GSA – Glutamate-1-semialdehyde 2,1-aminomutase, chloroplastic, Chlamydomonas reinhardtii

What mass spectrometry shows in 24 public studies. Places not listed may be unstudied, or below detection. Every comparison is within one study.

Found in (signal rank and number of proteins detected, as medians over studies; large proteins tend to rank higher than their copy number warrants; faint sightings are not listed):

• cultured cells; rank 200 of 2300 (21 studies, middle half 140 to 310)

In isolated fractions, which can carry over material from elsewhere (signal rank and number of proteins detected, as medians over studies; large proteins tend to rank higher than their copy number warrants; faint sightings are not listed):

• cultured cells, thylakoids; rank 450 of 2200 (1 study)

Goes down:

• Chlamydomonas reinhardtii CC-4349 cells grown photoautotrophically; very low CO2 (24 h) vs high CO2, in wild type: 3.1-fold (n=6)
• Chlamydomonas reinhardtii CC-4349 cells grown photoautotrophically; very low CO2 (24 h) vs high CO2, in CP12 deletion mutant: 1.5-fold (n=6)

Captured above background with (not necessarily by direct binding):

• anti-HA pull-downs from Chlamydomonas reinhardtii cells; HA-tagged uS3 pull-down (chloramphenicol) vs wild-type untagged control pull-down: 8.1-fold (n=3)
• anti-HA pull-downs of plastid ribosomes (uL5c-HA) from Chlamydomonas reinhardtii CC-1690 cells vs anti-HA pull-downs from Chlamydomonas reinhardtii CC-1690 cells without HA-tagged protein; uL5c-HA pull-down vs untagged control, both at 25 °C: 12-fold (n=3)
• anti-HA pull-downs of plastid ribosomes (uL5c-HA) from Chlamydomonas reinhardtii CC-1690 cells vs anti-HA pull-downs from Chlamydomonas reinhardtii CC-1690 cells without HA-tagged protein; uL5c-HA pull-down vs untagged control, both after 15 min at 40 °C: 9.2-fold (n=3)
• anti-HA pull-downs of plastid ribosomes (uL5c-HA) from Chlamydomonas reinhardtii CC-1690 cells vs anti-HA pull-downs from Chlamydomonas reinhardtii CC-1690 cells without HA-tagged protein; uL5c-HA pull-down vs untagged control, both after 180 min at 40 °C: 19-fold (n=3)

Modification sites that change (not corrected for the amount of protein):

• S193 phosphorylation (Q39566): Chlamydomonas reinhardtii cells grown photoautotrophically in TP medium (strains CC-124, CC-125 and CC-4375 IFT46::YFP); high light for 24 h vs normal light: 8.3-fold lower (n=12)